Rattus norvegicus Bifunctional epoxide hydrolase 2 (Ephx2) [P80299]

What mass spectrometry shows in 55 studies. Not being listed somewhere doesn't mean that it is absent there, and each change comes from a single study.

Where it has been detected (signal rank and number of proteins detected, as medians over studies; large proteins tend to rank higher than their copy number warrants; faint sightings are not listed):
  heart ventricle | rank 300 of 2100 (1 study)
  left ventricle | rank 520 of 5400 (1 study)
  right ventricle | rank 570 of 5300 (1 study)
  left atrium | rank 760 of 5600 (1 study)
  right atrium | rank 820 of 5700 (1 study)
  kidney | rank 690 of 4000 (6 studies, 430 to 4500)
  heart left ventricle | rank 650 of 3300 (3 studies, 320 to 890)
  kidney tubules | rank 990 of 5900 (1 study)
  cerebellar white matter | rank 940 of 4900 (1 study)
  liver | rank 880 of 3300 (11 studies, middle half 740 to 1200)
  heart | rank 750 of 2100 (11 studies, middle half 670 to 1000)
  glomerulus | rank 1600 of 6200 (1 study)
  lateral septum | rank 1400 of 3800 (1 study)
  cerebellum molecular layer | rank 1700 of 5100 (1 study)
  primary hepatocytes | rank 1200 of 2200 (1 study)
  muscle | rank 1000 of 1400 (1 study)
  hippocampus | rank 2400 of 8000 (3 studies, 1300 to 2600)
  cochlea | rank 1300 of 2000 (1 study)
  ovary | rank 1400 of 2400 (1 study)
  frontal cortex | rank 2600 of 6700 (1 study)
  brain | rank 1900 of 3300 (5 studies, 1600 to 2500)
  skeletal muscle | rank 2000 of 3400 (1 study)
  cerebral cortex | rank 2200 of 3900 (1 study)
  spinal cord | rank 2200 of 3900 (2 studies, 1700 to 2800)
  NR8383 cells | rank 2800 of 6000 (1 study)
  INS-1 832/13 cells | rank 2100 of 3200 (1 study)
  INS-1 cells | rank 2600 of 5000 (1 study)
  submandibular gland | rank 2500 of 4700 (1 study)
  testis | rank 2000 of 2900 (3 studies, 1700 to 3700)
  cortical neurons | rank 2700 of 4700 (1 study)
  lung | rank 3000 of 5100 (3 studies, 1700 to 4000)
  cultured neuronal cells | rank 3400 of 6300 (1 study)
  PC12 cells | rank 2700 of 3900 (1 study)
  cardiomyocytes | rank 2800 of 4000 (3 studies, 980 to 3500)
  INS-1E cells | rank 4900 of 10000 (1 study)

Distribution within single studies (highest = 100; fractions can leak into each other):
  left ventricle 100, right ventricle 94, left atrium 54, right atrium 46
  kidney 100, heart 69, liver 65, brain 17, down to spleen 7
  kidney 100, skeletal muscle 19, lung 11, testis 8
  fractions of INS-1E cells: cytoplasm 100, whole 46, membranes 22, nucleus 7

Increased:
  frontal cortex of 30-week-old rats | spontaneously hypertensive vs Wistar Kyoto rats, both 30 weeks old | quantified only in SHR 30 wk (n=4)
  frontal cortex of 40-week-old rats | spontaneously hypertensive vs Wistar Kyoto rats, both 40 weeks old | quantified only in SHR 40 wk (n=4)
  ventricular heart tissue of 3-week-old rats | Rbm20 knockout vs wild type | 1.6-fold (n=8)
  liver of rats | ZSF1 obese HFpEF vs WKY control | 8.5-fold (n=5)

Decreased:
  hearts of young Sprague-Dawley rats, males and females pooled | doxorubicin vs saline | 1.6-fold (n=6)

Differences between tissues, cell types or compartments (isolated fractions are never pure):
  Rattus norvegicus | brain vs liver | 2.1-fold lower (n=3)
  Rattus norvegicus INS-1E cells | cytoplasm vs total lysate | 1.6-fold higher (n=3)
  Rattus norvegicus INS-1E cells | membrane fraction vs total lysate | 2.5-fold lower (n=3)
  Rattus norvegicus INS-1E cells | nucleus vs total lysate | 7.1-fold lower (n=3)
  Rattus norvegicus | kidney vs lung | 11-fold higher (n=8, technical repeats)
  Rattus norvegicus | kidney vs liver | 1.8-fold higher (n=3)
  Rattus norvegicus | tubules vs glomeruli, after ex vivo perifusion | 2.2-fold higher (n=3)
  heart tissue of rats | left atrium vs left ventricle | 1.9-fold lower (n=3)
  Rattus norvegicus | liver vs brain | 3.5-fold higher (n=8, technical repeats)
  Rattus norvegicus | lung vs kidney | 9.6-fold lower (n=4)
  Rattus norvegicus | skeletal muscle vs liver, both fresh frozen | 1.8-fold lower (n=4)
  heart tissue of rats | right atrium vs right ventricle | 1.9-fold lower (n=3)
  Rattus norvegicus | skeletal muscle vs heart | 4-fold lower (n=8, technical repeats)
  Rattus norvegicus | leg muscle vs kidney | 4.8-fold lower (n=4)
  Rattus norvegicus | testis vs liver, both fresh frozen | 4.4-fold lower (n=4)
  Rattus norvegicus | testis vs kidney | 13-fold lower (n=4)
  Rattus norvegicus | testis vs liver | 3.3-fold lower (n=3)